# Polar metabolites in human K562 leukemia cells extracted with a thiol-trapping buffer

K562 is a human chronic myeloid leukemia cell line grown in suspension. These cells were exposed for four hours to drugs that disturb redox balance or metabolism: diamide, which oxidizes cellular thiols; methotrexate, which blocks folate-dependent one-carbon metabolism; oligomycin, which inhibits mitochondrial ATP synthase; or a solvent-only control. The cells were then extracted in cold methanol containing Ellman's reagent, which caps free thiol groups to stop them oxidizing during sample handling. The material pools all of these conditions.

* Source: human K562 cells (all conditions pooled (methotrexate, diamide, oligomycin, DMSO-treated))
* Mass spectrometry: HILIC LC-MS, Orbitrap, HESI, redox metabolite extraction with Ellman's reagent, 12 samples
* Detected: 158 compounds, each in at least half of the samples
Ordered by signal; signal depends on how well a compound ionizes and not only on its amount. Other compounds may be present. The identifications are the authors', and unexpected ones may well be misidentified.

* Creatine
* Arginine
* Phosphocholine
* Lactic acid
* Glutamine
* Proline
* Leucine
* Glycerophosphocholine
* Isoleucine
* Betaine
* Histidine
* Methionine
* Tyrosine
* Carnitine
* 2-Hydroxyglutaric acid
* Pyridoxine
* Lysine
* Valine
* Glutamic acid
* CAR 2:0
* 3-Methyl-2-oxovaleric acid
* Itaconic acid
* Citric acid
* Tryptophan
* Phosphocreatine
* Threonine
* Phenylalanine
* Creatinine
* Asparagine
* Taurine
* CAR 5:0
* Nicotinamide
* Cystine
* myo-Inositol
* Alanine
* Aspartic acid
* Glutathione
* Sorbitol
* Malic acid
* CAR 4:0
* Serine
* Methionine sulfoxide
* Glyceric acid
* Glucose
* Citrulline
* S-Adenosylmethionine
* 5'-Methylthioadenosine
* ATP
* Succinic acid
* NAD+
* CAR 3:0
* Carnosine
* Ornithine
* beta-Alanine
* Uric acid
* Hydroxyproline or 5-Aminolevulinic acid
* 2-Oxoisovaleric acid
* GABA
* Hypoxanthine
* Xanthine
* UDP-N-acetylglucosamine
* Urocanic acid
* Kynurenine
* Pyruvic acid
* Biotin
* Palmitic acid
* 2-Oxoglutaric acid
* Glycine
* Hypotaurine
* Dimethylglycine
* Pipecolic acid
* 3-Hydroxybutyric acid
* cis-Aconitic acid
* Fructose
* UDP-hexose
* 2-Aminobutyric acid
* UTP
* Fructose 1,6-bisphosphate
* Fumaric acid
* Allantoin
* 2-Aminoadipic acid
* 4-Aminobenzoic acid
* Pyridoxal
* 3-Phosphoglyceric acid
* Adenine
* Acetoacetic acid
* Cystathionine
* 2-Oxobutyric acid
* ADP
* Folic acid
* N-Acetylserine
* Uracil
* Choline
* Glycerol 3-phosphate
* Anserine
* DHAP
* 3-Hydroxyisobutyric acid
* Homocitrulline
* Orotic acid
* Argininosuccinic acid
* Kynurenic acid
* Glucose 6-phosphate
* Phosphoenolpyruvic acid
* N-Acetylaspartic acid
* Cytidine
* Fructose 6-phosphate or Glucose 1-phosphate
* GTP
* CTP
* Sedoheptulose 7-phosphate
* Guanine
* Pseudouridine
* Glutathione disulfide
* Guanidoacetic acid
* Deoxycytidine
* Sarcosine
* gamma-Glutamylalanine
* NADH
* Inosine
* Acetyl-CoA
* NADP+
* 2-Hydroxybutyric acid [found in 8 of 12]
* AMP
* Cytosine
* Phosphoethanolamine
* S-Adenosylhomocysteine
* N-Acetylglutamic acid
* N-Acetylphenylalanine
* Ribose 5-phosphate or Ribulose 5-phosphate or 3-Methyllysine
* Ribose 1-phosphate
* N-Formylmethionine
* UDP
* Ureidosuccinic acid [found in 6 of 12]
* NADPH
* N-Acetylglutamine
* S-Methylcysteine
* IMP
* dATP
* 3-Ureidopropionic acid
* Lipoic acid [found in 11 of 12]
* 5-Hydroxyindoleacetic acid [found in 11 of 12]
* Phenylacetylglutamine
* Phosphoserine [found in 10 of 12]
* GDP
* Guanosine [found in 11 of 12]
* Xanthosine
* UMP
* CDP
* Erythrose 4-phosphate [found in 10 of 12]
* Indolelactic acid
* GMP
* cAMP [found in 10 of 12]
* dCTP
* Thymidine
* Saccharopine [found in 9 of 12]
* Adenosine [found in 6 of 12]
* dTTP
* N-Acetylmethionine [found in 7 of 12]
* CMP

Amino acids such as arginine, glutamine and proline, together with creatine, phosphocholine, glycerophosphocholine and lactate, give the strongest signals. Ellman's reagent converts reduced thiols into adducts, so free glutathione and other thiols read lower than their true cellular levels. Pyridoxine is a component of the culture medium and may partly reflect carry-over.